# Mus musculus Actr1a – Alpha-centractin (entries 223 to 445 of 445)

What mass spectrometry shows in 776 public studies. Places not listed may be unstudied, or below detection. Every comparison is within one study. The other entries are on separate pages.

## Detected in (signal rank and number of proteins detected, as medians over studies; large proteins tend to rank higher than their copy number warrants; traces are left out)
- skeletal muscle endothelial cells	#510 of 810 (1 study)
- cancer-associated fibroblasts	#1300 of 5500 (1 study)
- thalamus	#1300 of 5200 (2 studies, 690 to 1900)
- medial forebrain bundle	#700 of 1500 (1 study)
- oocytes and preimplantation embryos	#940 of 2600 (1 study)
- T-cell blasts	#1200 of 4100 (1 study)
- NIH-3T3 cells	#1200 of 4300 (9 studies, middle half 1100 to 1300)
- lymph node fibroblastic reticular cells	#970 of 2800 (1 study)
- lymph node T cells	#1600 of 7000 (1 study)
- pre-B cells	#1000 of 3000 (2 studies)
- full-grown oocytes	#1100 of 3200 (2 studies, 800 to 1300)
- caudate putamen	#720 of 1500 (1 study)
- CLU177 cells	#1200 of 4100 (1 study)
- heart endothelial cells	#550 of 820 (1 study)
- gastruloids	#1400 of 5000 (1 study)
- splenic CD4+ T cells	#790 of 1700 (1 study)
- C2C12 myotubes	#1200 of 3700 (4 studies, 760 to 1900)
- prefrontal cortex	#1500 of 5600 (4 studies, 1300 to 2900)
- podocytes	#1400 of 5500 (2 studies, 440 to 2400)
- MIN6 cells	#1500 of 5600 (2 studies, 1200 to 1700)
- peritoneal exudate cells	#1300 of 4700 (1 study)
- lineage-negative bone marrow cells	#1200 of 4000 (1 study)
- soleus muscle	#1400 of 4800 (3 studies, 460 to 1400)
- dorsal root ganglion macrophages	#840 of 1900 (1 study)
- embryo head	#1700 of 7400 (1 study)
- hematopoietic progenitor cells	#1600 of 6600 (1 study)
- fetal liver HSPCs	#1200 of 3800 (1 study)
- MutuDC cells	#1600 of 6400 (1 study)
- colon enterocytes	#770 of 1500 (1 study)
- diaphragm	#1600 of 6100 (1 study)
- hippocampal slice culture	#850 of 1800 (1 study)
- right atrium	#1500 of 5500 (2 studies, 750 to 2300)
- Th17 cells	#1400 of 4600 (2 studies, 1300 to 1500)
- primary myoblasts	#1500 of 5000 (2 studies, 880 to 2000)
- submandibular gland	#1300 of 3900 (1 study)
- tibialis anterior muscle	#920 of 2000 (3 studies, 850 to 1300)
- colon absorptive progenitor cells	#840 of 1600 (1 study)
- quadriceps muscle	#1200 of 3100 (3 studies, 710 to 2700)
- pluripotent stem cells	#1700 of 7000 (1 study)
- naive CD8+ T cells	#1400 of 4700 (2 studies, 790 to 2100)
- Pfa1 cells	#1300 of 4100 (1 study)
- ventral tegmental area	#1200 of 3200 (1 study)
- left atrium	#1500 of 5300 (2 studies, 780 to 2300)
- cecal submucosal edema	#960 of 2100 (1 study)
- blastocyst	#1500 of 5100 (2 studies, 1400 to 1700)
- ovary	#1800 of 6900 (2 studies, 1400 to 2100)
- cortical GFP-negative cells	#1300 of 3900 (2 studies, 1100 to 1600)
- sublingual gland	#1400 of 3900 (1 study)
- forebrain	#1500 of 4700 (2 studies, 800 to 2200)
- activated splenocytes	#1600 of 5000 (1 study)
- kidney (Mus musculus with Mouse kidney parvovirus)	#1000 of 2100 (1 study)
- cortical astrocytes	#1400 of 3900 (2 studies, 610 to 2200)
- leukemia stem cells	#1700 of 6100 (2 studies, 1500 to 2000)
- sperm	#1500 of 4200 (3 studies, 1400 to 1700)
- rod photoreceptors	#730 of 1100 (1 study)
- colon crypt stem cells	#900 of 1600 (1 study)
- LSK hematopoietic stem and progenitor cells	#900 of 1500 (1 study)
- saliva	#1200 of 2700 (1 study)
- reticulocytes	#1000 of 1900 (1 study)
- liver	#1700 of 4800 (68 studies, middle half 1200 to 2300)
- kidney cortex	#1000 of 1800 (1 study)
- Th2 cells	#2000 of 7200 (2 studies, 940 to 3100)
- embryonic stem cells	#1700 of 4900 (22 studies, middle half 1400 to 2400)
- alveolar type 2 cells	#1500 of 3700 (1 study)
- LM3 cells	#1900 of 5800 (1 study)
- muscle-tendon junction	#1500 of 3400 (1 study)
- cardiomyocytes	#1100 of 1800 (3 studies, 530 to 1500)
- MH22a cells	#2100 of 6300 (1 study)
- tendon	#1400 of 3000 (2 studies, 1100 to 1700)
- heart infarct border zone	#1400 of 2900 (1 study)
- abscess interface (Mus musculus with Staphylococcus aureus)	#1200 of 2200 (1 study)
- CT26 cells	#1200 of 2100 (1 study)
- hepatocytes	#2200 of 6600 (3 studies, 1400 to 3000)
- liver sinusoidal endothelial cells	#2200 of 6500 (1 study)
- pancreatic cancer organoids	#1900 of 5100 (1 study)
- rectus femoris muscle	#1400 of 2700 (1 study)
- lung tumor-derived cells	#1200 of 1800 (1 study)
- spermatogonia	#2200 of 5900 (2 studies, 1600 to 2800)
- Hoxb8-FL cells	#1500 of 2600 (1 study)
- forebrain excitatory neurons	#2000 of 4700 (1 study)
- colon epithelial cells	#2000 of 4700 (5 studies, 730 to 3100)
- J774A.1 cells	#1700 of 3200 (2 studies, 240 to 3100)
- NSC-34 cells	#2400 of 6300 (1 study)
- skin fibroblasts	#2200 of 5400 (1 study)
- adipose tissue	#2600 of 6500 (1 study)
- colon epithelium (Mus musculus with Citrobacter rodentium)	#3000 of 6300 (1 study)
- N9 microglia	#3100 of 6300 (1 study)
- kidney tubules	#3000 of 6100 (2 studies)
- hepatoma cells	#3600 of 8600 (1 study)
- KPK cells	#2400 of 3700 (1 study)
- reprogrammed hepatocytes	#2500 of 3800 (1 study)
- B16-F10 cells	#3500 of 7400 (1 study)
- B16 cells	#3100 of 5600 (1 study)
- LLC cells	#3300 of 5500 (1 study)
- BMA3.1A7 cells	#3400 of 5500 (1 study)

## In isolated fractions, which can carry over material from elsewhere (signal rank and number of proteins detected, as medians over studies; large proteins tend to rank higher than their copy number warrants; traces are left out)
- striatum, synaptosomes	#120 of 7800 (1 study)
- bone marrow-derived dendritic cells, phagosomes	#120 of 2300 (1 study)
- cerebral cortex, cytosol	#250 of 8200 (1 study)
- neocortex, 80S ribosomes	#130 of 2200 (1 study)
- hippocampus, cytosol	#250 of 7800 (1 study)
- brain, amyloid plaques	#110 of 610 (1 study)
- cerebral cortex, synaptosomes	#370 of 6400 (2 studies, 340 to 410)
- MIN6 cells, extracellular vesicles	#150 of 1100 (1 study)
- hippocampus, plaque penumbra 2	#98 of 440 (1 study)
- spinal cord, insoluble fraction	#310 of 3800 (1 study)
- brain microvessels, microvascular fragments	#480 of 9100 (1 study)
- cortical neurons, axons	#170 of 1100 (1 study)
- inferior colliculus, synaptosome-enriched P2 fraction	#350 of 4700 (1 study)
- cerebellar neurons, axons	#180 of 1100 (1 study)
- frontal cortex, synaptosomes	#300 of 3000 (1 study)
- lung, nuclear extract	#480 of 7400 (1 study)
- hippocampus, synaptosomes	#410 of 5000 (3 studies, 400 to 1200)
- embryonic fibroblasts, chromatin gradient fraction 2	#260 of 1900 (1 study)
- macrophages, ribosomes	#220 of 1400 (1 study)
- neocortex, polysomes	#280 of 2000 (1 study)
- cortical cultures, culture medium (Mus musculus with Human alphaherpesvirus 1)	#340 of 2600 (1 study)
- embryonic fibroblasts, membranes	#450 of 3700 (1 study)
- TKE2 cells, extracellular vesicles	#260 of 1200 (1 study)
- lung, extracellular vesicles	#450 of 3600 (1 study)
- brain, synaptosomes	#320 of 1800 (1 study)
- astrocytes, culture medium	#460 of 3400 (1 study)
- cortical neuron neurites, neurites	#540 of 4500 (1 study)
- dermal microvascular endothelial cells, extracellular vesicles	#480 of 3300 (1 study)
- brain endothelial cells, extracellular vesicles	#600 of 4900 (1 study)
- cortical cultures, culture medium	#420 of 2500 (1 study)
- synaptosomes	#470 of 3000 (1 study)
- brain and spinal cord, myelin	#580 of 4400 (1 study)
- brain, synaptoneurosomes	#580 of 4300 (1 study)
- embryonic fibroblasts, chromatin gradient fraction 3	#280 of 990 (1 study)
- bone marrow, cytoplasm	#790 of 7300 (1 study)
- brain, myelin	#340 of 1300 (2 studies, 230 to 440)
- brain, extracellular vesicles	#510 of 2900 (2 studies, 480 to 540)
- placenta, extracellular vesicles	#330 of 1200 (1 study)
- cerebral cortex, synaptoneurosomes	#720 of 5500 (2 studies, 460 to 980)
- SCLC cells, extracellular vesicles	#470 of 2300 (1 study)
- GT1-7 cells, light organelle pellet	#590 of 3500 (1 study)
- bone marrow-derived macrophages, culture medium	#360 of 1200 (1 study)
- cortical neuron soma, soma	#790 of 5800 (1 study)
- MH-S cells, extracellular vesicles	#680 of 4300 (1 study)
- primary myoblasts, cytoplasm	#660 of 3800 (1 study)
- retina photoreceptor segments, photoreceptor segments	#600 of 3000 (1 study)
- hippocampus, FACS-sorted mossy fiber synaptosomes	#540 of 2400 (1 study)
- brain, mitochondria	#530 of 2400 (3 studies, 480 to 630)
- heart, decellularized extracellular matrix	#560 of 2600 (1 study)
- C2C12 cells, nucleus	#840 of 5800 (1 study)
- J774 macrophages, light membranes	#620 of 3100 (1 study)
- tail tendon, soluble fraction	#570 of 2600 (1 study)
- C2C12 cells, cytoplasm	#930 of 6900 (1 study)
- embryonic fibroblasts, cytoplasm	#510 of 2000 (1 study)
- iKras PDAC cells, OOPS organic phase	#610 of 2600 (1 study)
- cortical neurons, membranes	#530 of 1900 (1 study)
- mesothelial cells, cytosol	#620 of 2600 (1 study)
- brain endothelial cells, culture medium	#560 of 2000 (1 study)
- striatum, synaptic membranes	#680 of 3000 (1 study)
- forebrain, integral membranes	#560 of 1900 (1 study)
- cerebellum, synaptic membranes	#700 of 3000 (1 study)
- retina, membranes	#830 of 4200 (1 study)
- induced regulatory T cells, cell surface	#660 of 2400 (1 study)
- GT1-7 cells, mitochondria	#820 of 3400 (1 study)
- heart, membranes	#860 of 3800 (2 studies, 610 to 1100)
- brain, membranes	#910 of 3900 (3 studies, 790 to 960)
- retina outer nuclear layer, outer nuclear layer	#880 of 3200 (1 study)
- gastrocnemius muscle, soluble fraction	#1000 of 4300 (1 study)
- mesothelial cells, membranes	#990 of 3700 (1 study)
- liver, cytoplasm	#1300 of 6600 (1 study)
- small intestinal epithelial cells, membranes	#1300 of 6400 (1 study)
- pluripotent stem cells, chromatin	#1300 of 5600 (1 study)
- gonadal white adipocytes, culture medium	#1500 of 6900 (1 study)
- kidney, nuclear extract	#1600 of 7200 (1 study)
- liver, nuclear extract	#1600 of 6500 (1 study)
- bone marrow, membranes	#1800 of 8500 (1 study)
- embryonic stem cells, nucleus	#1900 of 6700 (1 study)

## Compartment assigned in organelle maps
- cytosol	RAW264.7 cells

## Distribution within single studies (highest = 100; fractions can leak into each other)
- lung 100, spleen 83, cerebellum 66, heart 64, down to liver 33
- brain 100, kidney 40, liver 29
- thymus 100, spleen 95, lung 71, kidney 12
- cultured microglia 100, BV-2 cells 42, microglia 36
- brain 100, kidney 55, liver 50
- brain 100, lung 80, small intestine 76, large intestine 54, down to liver 26
- cone photoreceptors 100, rod photoreceptors 44
- fractions of 4T1 cells: 2800 g pellet 100, small extracellular vesicles 76, large extracellular vesicles 75, blebbisomes 66, down to motile vesicles 11

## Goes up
- amyloid plaques of APPPS1-21 mice vs regions of non-transgenic littermates — laser-microdissected brain tissue regions of mice — 1.8x (n=6)
- serum/LIF steady state vs 2iL ground state — mouse E14Tg2a embryonic stem cells — 1.7x (n=3)
- 96 h vs 0 h — mouse embryonic stem cell-derived gastruloids — 1.6x (n=3)
- 120 h vs 0 h — mouse embryonic stem cell-derived gastruloids — 2.1x (n=3)
- medium from Atg7 knockout adipocytes vs medium from wild type adipocytes, both on high-fat diet — medium conditioned for 24 h by gonadal white adipose tissue adipocytes from high-fat-diet-fed mice — 1.8x (n=4)
- differentiated enterocyte-like state (Wnt inhibition with IWP-2) vs crypt-like state (Wnt stimulation with CHIR99021) — mini-gut organoids grown from mouse Lgr5+ intestinal stem cells in Matrigel — 1.5x (n=3)
- differentiated (Wnt inhibition, IWP-2) vs crypt-like (Wnt stimulation, CHIR99021) — mini-gut organoids grown in Matrigel from mouse Lgr5+ intestinal stem cells — 1.5x (n=3)
- hepatocyte Tsc1 knockout with RagA GTP vs wild type — livers of adult female mice after 24 h fasting — 1.5x (n=4)
- hepatocyte-specific Atg7 knockout vs control — cytoplasmic fraction of livers from 3-month-old C57BL/6 mice — 1.5x
- hepatocyte Atg7 knockout with p62 S351A vs control — cytoplasmic fraction of livers from 3-month-old C57BL/6 mice — 1.5x

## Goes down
- LPS + IL-4 stimulation vs naive — primary B cells from mouse lymph nodes, activated in culture — 1.8x (n=3)
- anti-CD40 + IL-4 (40 h) vs naive — B cells purified from lymph nodes of adult C57BL/6 mice — 1.6x (n=3)
- anti-IgM + IL-4 (40 h) vs naive — B cells purified from lymph nodes of adult C57BL/6 mice — 1.6x (n=3)
- blastocyst vs full-grown oocyte — blastocysts from C57BL/6J female x PWK/PhJ male mice, cultured in vitro from 8-cell embryos vs full-grown oocytes of C57BL/6J female mice — 2x (n=2)
- day 21 vs day 7 of osteogenic differentiation — matrix vesicles isolated from extracellular matrix of MC3T3-E1 mouse osteoblast cultures — 2.1x (n=3)
- valinomycin with oleic acid vs valinomycin alone — mouse NIH-3T3 fibroblasts — 3.2x (n=3)

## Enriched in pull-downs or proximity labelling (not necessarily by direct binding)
- PKA phospho-substrate antibody pull-down vs IgG control — anti-PKA phospho-substrate (RRXS/T) pull-downs from wild-type mouse brain — quantified only in PKA substrate IP (n=4)
- GFP-Eps8 pull-down vs GFP alone, both untreated — anti-GFP pull-downs from mouse CAD cells — quantified only in Eps8 untreated (n=5)
- FLAG-Par3A pull-down vs FLAG alone — anti-FLAG pull-downs from mouse IMCD cells transfected with FLAG-tagged constructs — quantified only in Par3A bait (n=4)
- APEX2 labeling vs APEX2-negative control — streptavidin pull-downs from medial forebrain bundle of adult mice with APEX2 expressed in dopaminergic neurons — quantified only in MFB APEX2 (n=4)
- R3 peptide pull-down vs A3 control peptide pull-down — pull-downs with biotinylated peptides from sciatic nerve axoplasm of mice — 9.4x (n=3)
- R4 peptide pull-down vs N4 control peptide pull-down — pull-downs with biotinylated peptides from sciatic nerve axoplasm of mice — 8.7x (n=3)
- APEX2 labeling vs APEX2-negative control — streptavidin pull-downs from striatum of adult mice with APEX2 expressed in dopaminergic neurons — quantified only in Str APEX2 (n=4)
- EED pull-down from wild-type vs Eed knockout cells — anti-EED pull-downs from mouse trophoblast stem cells — 2.2x (n=3)

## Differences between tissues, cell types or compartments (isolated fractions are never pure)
- MoVes vs small EVs — extracellular vesicles from mouse 4T1 breast cancer cells — 6.1x lower (n=3)
- MoVes vs large EVs — extracellular vesicles from mouse 4T1 breast cancer cells — 7.9x lower (n=3)
- cerebellum vs hippocampus, males — Mus musculus synaptic membranes — 2x higher (n=4)
- GFP-positive interneurons vs GFP-negative cells, both sham — Mus musculus — 1.5x lower (n=6)
- BFP-positive vs reporter-negative cells — FACS-sorted cells from mouse embryonic stem cell-derived gastruloids — 1.5x lower (n=3)
- kidney vs brain — Mus musculus — 2.5x lower (n=2)
- kidney vs brain — Mus musculus — 1.9x lower (n=2)
- kidney vs liver, ZT7 — Mus musculus nuclear extract — 1.7x higher (n=3)
- Lgr5-high cells vs Lgr5-low cells — Mus musculus — 5.6x higher (n=12)
- liver vs brain — Mus musculus — 3.4x lower (n=2)
- liver vs brain — Mus musculus — 2x lower (n=2)
- lung vs kidney — Mus musculus — 4.9x higher (n=3)
- lung vs liver, ZT7 — Mus musculus nuclear extract — 3.3x higher (n=3)
- lung vs liver, ZT10 — Mus musculus nuclear extract — 5.3x higher (n=3)
- sorted mast cells vs total peritoneal exudate cells — Mus musculus — 1.8x higher (n=6)
- outer nuclear layer vs photoreceptor segments, in control mice — Mus musculus — 1.9x lower (n=6)
- TIS vs parental cell lysate — Mus musculus T-cell blasts — 4.9x lower (n=3)
- TIS vs parental cell lysate — Mus musculus T-cell blasts — 3.4x lower (n=3)